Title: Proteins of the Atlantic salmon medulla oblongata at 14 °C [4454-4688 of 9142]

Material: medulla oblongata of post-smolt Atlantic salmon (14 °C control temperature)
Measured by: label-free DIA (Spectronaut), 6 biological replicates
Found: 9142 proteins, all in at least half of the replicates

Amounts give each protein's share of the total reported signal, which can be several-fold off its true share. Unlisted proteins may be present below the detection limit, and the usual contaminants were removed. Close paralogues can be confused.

LOC106564665 (Neuronal-specific septin-3-like isoform X1): 13 ppm; LOC106568580 (A-kinase anchor protein 2-like): 13 ppm; LOC106581904 (NADH dehydrogenase [ubiquinone] flavoprotein 3, mitochondrial): 13 ppm; LOC106600892 (Adenylosuccinate lyase): 13 ppm; LOC106570403 (60S acidic ribosomal protein P1): 13 ppm; TXD12 (Thioredoxin domain-containing protein 12): 13 ppm; LOC106612374 (Ras-related protein Rab-4): 13 ppm; LOC106588876 (Transmembrane channel-like protein): 13 ppm; LOC106610343 (Calcium uniporter protein): 13 ppm.
LOC106585808 (Metallo-beta-lactamase domain-containing protein 2-like): 13 ppm; LOC106561613 (Transmembrane protein 263-like): 13 ppm; LOC106561749 (Homer protein homolog 2-like): 13 ppm; HMGT (High mobility group-T protein): 13 ppm; LOC100380704 (Lymphocyte antigen 75): 13 ppm; LOC106564209 (Dynamin-1-like): 13 ppm; LOC106601225 (RNA helicase): 13 ppm; LOC106602437 (Oocyte zinc finger protein XlCOF29-like): 13 ppm, seen in 5 of 6; LOC106586907 (Neuropathy target esterase-like isoform X1): 13 ppm.
atp2a3 (Calcium-transporting ATPase): 13 ppm; LOC106567029 (Structural maintenance of chromosomes protein): 13 ppm; LOC106596479 (N-acylneuraminate cytidylyltransferase): 13 ppm; MTMR2 (Phosphatidylinositol-3,5-bisphosphate 3-phosphatase): 13 ppm; LOC106562515 (RILP-like protein 1 isoform X1): 13 ppm; cul5 (Cullin-5): 13 ppm; LOC106594815 (Huntingtin-like): 13 ppm; LOC106603323 (MICOS complex subunit): 13 ppm; TADBP (TAR DNA-binding protein 43): 13 ppm.
LOC106574055 (Rab GTPase-activating protein 1-like isoform X1): 13 ppm; LOC106562346 (La-related protein 6-like): 13 ppm; LOC106591555 (Exportin-1-like): 13 ppm; ecsit (Evolutionarily conserved signaling intermediate in Toll pathway, mitochondrial): 13 ppm; LOC100196681 (Far upstream element-binding protein 3 isoform X1): 13 ppm; LOC106587292 (T-cell immunomodulatory protein-like): 13 ppm; CRP (Pentraxin family member): 13 ppm; LOC106593832 (protocadherin-17-like): 13 ppm; LOC106568426 (Long-chain fatty acid transport protein 4-like): 13 ppm.
Eap30a (Vacuolar-sorting protein SNF8): 13 ppm; LOC106578562 (Syntaxin-12-like isoform X1): 13 ppm; BIRC4 (Baculoviral IAP repeat-containing protein 4): 13 ppm; LOC106572443 (Synaptophysin-like isoform X1): 13 ppm; Cdk5rap3 (CDK5 regulatory subunit associated protein 3): 13 ppm; LOC106602973 (GTP cyclohydrolase 1): 13 ppm; exoc2 (Exocyst complex component 2): 13 ppm; trappc11 (Trafficking protein particle complex subunit 11): 13 ppm; LOC106576198 (Inter-alpha-trypsin inhibitor heavy chain H2-like): 13 ppm.
QOR (Quinone oxidoreductase): 13 ppm; GSTT1 (glutathione transferase): 13 ppm; LOC106598877 (Kinesin-like protein KIF1A isoform X1): 13 ppm; LOC106589006 (RNA binding protein fox-1 homolog 2-like): 13 ppm; LOC106580917 (Tropomodulin-4-like): 13 ppm; LOC106574701 (Formin-like protein 2): 13 ppm; fam96a (MIP18 family protein FAM96A): 13 ppm; LOC106586032 (Guanine nucleotide-binding protein G(I)/G(S)/G(O) subunit gamma-13-like isoform X1): 13 ppm; LOC106601056 (Contactin-associated protein 1-like): 13 ppm.
LOC106608718 (Neuroligin-2-like isoform X1): 13 ppm; cwc27 (Peptidyl-prolyl cis-trans isomerase CWC27 homolog isoform X1): 13 ppm, seen in 5 of 6; PCY2 (ethanolamine-phosphate cytidylyltransferase): 13 ppm; f8a1 (Factor 8-associated gene a): 13 ppm; rig-I (RNA helicase): 13 ppm; LOC106569165 (Desmoplakin-like isoform X1): 13 ppm; LOC106603816 (Serine/threonine-protein phosphatase): 13 ppm; LOC106576885 (Ubiquitin-like protein ATG12): 13 ppm; LOC106569642 (small monomeric GTPase): 13 ppm.
LOC106581043 (Apoptosis-inducing factor 3-like isoform X1): 13 ppm; nanp (N-acylneuraminate-9-phosphatase): 13 ppm; LOC106588372 (Nascent polypeptide-associated complex subunit alpha, muscle-specific form-like): 13 ppm; hhatl (Protein-cysteine N-palmitoyltransferase HHAT-like protein isoform X2): 13 ppm; mt-co1 (Cytochrome c oxidase subunit 1): 13 ppm; LOC106564825 (Striatin-like isoform X1): 13 ppm; EHD3 (EH domain-containing protein 3): 13 ppm; LOC106560931 (SUMO-activating enzyme subunit 2): 13 ppm; RIFK (riboflavin kinase): 13 ppm.
LOC106603289 (Oligodendrocyte-myelin glycoprotein-like): 13 ppm; LOC106604451 (Protocadherin-19-like isoform X1): 13 ppm; LOC106566202 (Cullin-associated NEDD8-dissociated protein 1-like): 13 ppm; LOC106561208 (Voltage-dependent calcium channel subunit alpha-2/delta-1-like isoform X1): 13 ppm; LOC106599530 (Glypican-1-like): 13 ppm; LOC106591053 (Microfibril-associated glycoprotein 4-like isoform X1): 13 ppm; LOC106577262 (Ryanodine receptor 2-like): 13 ppm; LOC106609299 (Filamin-C-like isoform X1): 13 ppm; LOC106577390 (Phospholysine phosphohistidine inorganic pyrophosphate phosphatase-like isoform X1): 13 ppm.
LOC106583626 (Casein kinase II subunit alpha-like): 13 ppm; LOC106590780 (TGF-beta-activated kinase 1 and MAP3K7-binding protein 1-like): 13 ppm; LOC106582180 (BTB/POZ domain-containing protein KCTD4-like): 13 ppm; LOC106572241 (Protein RCC2 homolog): 13 ppm; LOC106605350 (Dynactin subunit 3-like): 13 ppm; LOC106589130 (Protein LYRIC-like isoform X1): 13 ppm; LOC106570648 (Serine/arginine-rich splicing factor 4-like): 13 ppm; LOC106574480 (GTP-binding protein Di-Ras1-like): 13 ppm; thrap3 (Thyroid hormone receptor-associated protein 3 isoform X1): 13 ppm.
LOC106577216 (GTP-binding protein SAR1b-like): 13 ppm; LOC106567760 (Oligodendrocyte-myelin glycoprotein-like): 13 ppm; LOC106583918 (Ras-related protein R-Ras-like): 13 ppm; LOC106566673 (Dystroglycan 1): 13 ppm; LOC106613679 (Caytaxin-like isoform X1): 13 ppm; LOC106600642 (Phosphatidylinositol transfer protein beta isoform-like isoform X1): 13 ppm; LOC106563701 (Phosphofurin acidic cluster sorting protein 1-like): 13 ppm; LOC106583642 (thioredoxin-disulfide reductase): 13 ppm; UBC9B (SUMO-conjugating enzyme UBC9-B): 13 ppm.
clstn1 (Calsyntenin-1 isoform X1): 13 ppm; LOC106580090 (tubulin-glutamate carboxypeptidase): 13 ppm; LOC106610245 (Ovochymase-2-like isoform X1): 13 ppm, seen in 4 of 6; LOC106593939 (Formin-like protein 2): 13 ppm; LOC106568699 (ATP-dependent zinc metalloprotease YME1L1-like isoform X1): 13 ppm; LOC106608268 (Zinc finger FYVE domain-containing protein 1-like): 13 ppm; LOC106604166 (Protocadherin-11 X-linked-like isoform X1): 13 ppm; LOC106611932 (Receptor expression-enhancing protein): 13 ppm; LOC106612588 (non-specific serine/threonine protein kinase): 13 ppm.
LOC106584787 (Protein phosphatase 1 regulatory subunit 12A-like isoform X1): 13 ppm; xpo7 (Exportin-7 isoform X1): 13 ppm; LOC106583505 (Contactin-2-like): 13 ppm; timm10b (Mitochondrial import inner membrane translocase subunit Tim10 B): 13 ppm; LOC106582012 (Importin subunit alpha): 13 ppm; map2k1ip1 (Mitogen-activated protein kinase kinase 1 interacting protein): 13 ppm; LOC106610228 (Casein kinase I isoform delta-B isoform X1): 13 ppm; SPCS3 (Signal peptidase complex subunit 3): 13 ppm; LOC106600539 (Gamma-aminobutyric acid receptor subunit beta-1-like isoform X1): 13 ppm.
LOC106590032 (N-chimaerin-like isoform X1): 13 ppm; RPB7 (DNA-directed RNA polymerase subunit): 13 ppm; LOC106603195 (XK-related protein): 13 ppm; snx4 (Sorting nexin-4 isoform X1): 13 ppm; LOC106598202 (Mitochondrial fission factor): 13 ppm; atrn (Attractin isoform X1): 13 ppm; COMD2 (COMM domain-containing protein 2): 13 ppm; LOC106578914 (Protein quaking-A-like isoform X1): 13 ppm; LOC106573449 (Protein piccolo-like isoform X1): 13 ppm.
LOC106592875 (Coronin-7-like): 13 ppm; LOC106580794 (Rap1 GTPase-activating protein 2-like isoform X2): 13 ppm; LOC106574285 (glutaminase): 13 ppm; LOC106577160 (Sodium/calcium exchanger 1-like isoform X1): 13 ppm; N6MT2 (EEF1A lysine methyltransferase 1): 13 ppm; LOC106583682 (Solute carrier family 12 member 5-like isoform X1): 13 ppm; LOC106603156 (Protein phosphatase 1 regulatory subunit 14B-like): 13 ppm; LOC106603067 (MAP7 domain-containing protein 2-like isoform X1): 13 ppm; LOC106585260 (Phosphofurin acidic cluster sorting protein 2-like isoform X1): 13 ppm.
dars2 (Aspartate--tRNA ligase, mitochondrial): 13 ppm; LOC106572020 (ATPase family AAA domain-containing protein 3-like): 13 ppm; LOC106604099 (DNA helicase): 13 ppm; lars2 (leucine--tRNA ligase): 13 ppm; LOC106589390 (Phosphatidylinositol 3,4,5-trisphosphate 3-phosphatase and dual-specificity protein phosphatase PTEN): 13 ppm; LOC106562497 (Uncharacterized protein LOC106562497): 13 ppm; LOC106605890 (Serine/threonine protein phosphatase 2A regulatory subunit): 13 ppm; LOC106583677 (Phospholipid transfer protein-like): 13 ppm; LOC106565900 (Immunoglobulin superfamily member 21-like isoform X1): 13 ppm.
LOC106561909 (Serine/threonine-protein kinase BRSK2-like isoform X1): 13 ppm; LOC106567890 (Kidney mitochondrial carrier protein 1-like isoform X1): 13 ppm; VPS28 (Vacuolar protein sorting-associated protein 28 homolog): 13 ppm; LOC106581338 (NADH dehydrogenase (Ubiquinone) complex I, assembly factor 6-like): 13 ppm; cssa09h14orf159 (UPF0317 protein C14orf159 homolog, mitochondrial isoform X1): 13 ppm; LOC106586470 (Nck-associated protein 1 isoform X1): 13 ppm; vps41 (Vacuolar protein sorting-associated protein 41 homolog): 13 ppm; LOC106609608 (Exocyst complex component Sec8): 13 ppm; serpind1 (Heparin cofactor 2): 13 ppm.
vamp7 (Vesicle-associated membrane protein 7): 13 ppm; LOC106567449 (Cytoplasmic polyadenylation element-binding protein 4-like isoform X1): 13 ppm; LOC106587883 (LRP chaperone MESD): 13 ppm; PFD6 (Prefoldin subunit 6): 13 ppm; LOC106570681 (Gamma-aminobutyric acid type B receptor subunit 1-like): 13 ppm; LOC106577511 (Apolipoprotein C-I-like): 13 ppm; rtf1 (RNA polymerase-associated protein RTF1 homolog isoform X1): 13 ppm; alg1 (Chitobiosyldiphosphodolichol beta-mannosyltransferase isoform X1): 13 ppm; LOC106591332 (Calcium/calmodulin-dependent protein kinase type II delta chain-like): 13 ppm.
nckipsd (NCK-interacting protein with SH3 domain isoform X1): 13 ppm; LOC106566465 (Prosaposin receptor GPR37L1-like): 13 ppm; LOC106584474 (Plexin-B2-like): 13 ppm; LOC106585952 (WD repeat and FYVE domain-containing protein 3-like): 13 ppm; ANGT (Angiotensinogen): 13 ppm; LOC106612311 (Actin cytoskeleton-regulatory complex protein PAN1-like): 12 ppm; HYEP (Epoxide hydrolase 1): 12 ppm; LOC106593268 (Protein flightless-1 homolog): 12 ppm; LOC106594347 (UDP-glucose 6-dehydrogenase-like): 12 ppm.
LOC106610773 (Collagen alpha-1(XII) chain-like isoform X1): 12 ppm; LOC106560977 (DCC-interacting protein 13-beta-like): 12 ppm; RPB2 (DNA-directed RNA polymerase subunit beta): 12 ppm; LOC106569653 (Receptor-type tyrosine-protein phosphatase F-like): 12 ppm; LOC106598067 (Paraoxonase): 12 ppm; LOC106578183 (UDP-glucose 4-epimerase): 12 ppm; LOC106578109 (Sodium/calcium exchanger 1-like): 12 ppm; LOC106579107 (Phosphoinositide phospholipase C): 12 ppm; LOC106607494 (Insulin-like growth factor 2 mRNA-binding protein 1 isoform X1): 12 ppm.
LOC106606570 (Mitochondrial Rho GTPase): 12 ppm; LOC106590652 (Polypyrimidine tract-binding protein 2-like isoform X1): 12 ppm; LOC100196662 (Serine (Or cysteine) proteinase inhibitor clade E, nexin, plasminogen activator inhibitor type 1-like): 12 ppm; LOC106592741 (Transmembrane 9 superfamily member): 12 ppm; vcpip1 (ubiquitinyl hydrolase 1): 12 ppm, seen in 5 of 6; LOC106564301 (Tuberin-like): 12 ppm; LOC106608971 (Nucleolar protein 10): 12 ppm; LOC106604382 (Pre-mRNA-processing factor 39-like isoform X1): 12 ppm; CL005 (fructose-2,6-bisphosphate 2-phosphatase): 12 ppm.
F13A (Coagulation factor XIII A chain): 12 ppm; LOC106586346 (DnaJ homolog subfamily B member 11-like): 12 ppm; LOC106598065 (Abl interactor 1-like): 12 ppm; nhlrc2 (NHL repeat-containing protein 2): 12 ppm; uhrf1bp1 (UHRF1-binding protein 1 isoform X1): 12 ppm; neto2 (Neuropilin and tolloid-like protein 2): 12 ppm; LOC106572880 (Tumor protein D54-like isoform X1): 12 ppm; pald1 (Paladin): 12 ppm; LOC106573934 (Small glutamine-rich tetratricopeptide repeat (TPR)-containing): 12 ppm.
LOC106576879 (Kinesin light chain): 12 ppm; LOC106611034 (Autophagy-related protein 2 homolog B-like isoform X1): 12 ppm; LOC106581123 (SH3 domain-binding glutamic acid-rich protein-like isoform X1): 12 ppm; LOC106604630 (Complexin-1-like): 12 ppm; LOC106602766 (Mannosyl-oligosaccharide glucosidase): 12 ppm; LOC106585458 (SWI/SNF-related matrix-associated actin-dependent regulator of chromatin subfamily B member 1): 12 ppm; LOC106580072 (Hibernation-specific plasma protein HP-55-like): 12 ppm; LOC106580921 (Alpha-2-macroglobulin-like): 12 ppm; LOC106566198 (Podocalyxin-like protein 2): 12 ppm.
LOC106590393 (Armadillo repeat-containing protein 1): 12 ppm; NHLC3 (NHL repeat-containing protein 3): 12 ppm; srd5a1 (3-oxo-5alpha-steroid 4-dehydrogenase (NADP(+))): 12 ppm; LOC106567233 (PRA1 family protein): 12 ppm; LOC106575667 (Importin-5-like): 12 ppm; adgrl1 (Latrophilin-1): 12 ppm; LOC106566652 (RNA-binding protein 39-like isoform X1): 12 ppm; kpna4 (Importin subunit alpha): 12 ppm; LOC106576110 (Neural Wiskott-Aldrich syndrome protein-like isoform X1): 12 ppm.
LOC106577193 (Calcium-activated potassium channel subunit alpha-1): 12 ppm; gng4 (Guanine nucleotide-binding protein subunit gamma): 12 ppm; UBL5 (Ubiquitin-like protein 5): 12 ppm; ak3 (GTP:AMP phosphotransferase AK3, mitochondrial): 12 ppm; hnrh3 (Heterogeneous nuclear ribonucleoprotein H3 isoform X1): 12 ppm; LOC106608304 (Acetyl-coenzyme A synthetase): 12 ppm; LOC106577039 (BRISC complex subunit Abro1-like isoform X1): 12 ppm; LOC106567791 (Moesin isoform X1): 12 ppm; lman1 (Protein ERGIC-53 isoform X1): 12 ppm.
LOC106592965 (Coronin-7-like): 12 ppm; LOC106594127 (DnaJ homolog subfamily C member 2-like): 12 ppm; LOC106560654 (14 kDa phosphohistidine phosphatase): 12 ppm; LOC106589397 (cGMP-dependent protein kinase): 12 ppm; LOC106573038 (cAMP-dependent protein kinase type II-beta regulatory subunit-like isoform X1): 12 ppm; LOC106601341 (Mucin-17-like isoform X1): 12 ppm; LOC106591178 (Serine/threonine-protein kinase WNK1-like): 12 ppm; antithrombin (Antithrombin): 12 ppm; LOC106570662 (tRNA selenocysteine-associated protein 1): 12 ppm.
LOC106578016 (Kinesin light chain): 12 ppm.